== m-Tyramine ==

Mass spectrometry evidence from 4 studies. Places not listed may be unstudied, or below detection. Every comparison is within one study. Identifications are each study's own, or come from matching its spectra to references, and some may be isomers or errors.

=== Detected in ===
- urine (Homo sapiens) | 2 studies
- feces (Homo sapiens) | 1 study
- rumen fluid (Ovis aries) | 1 study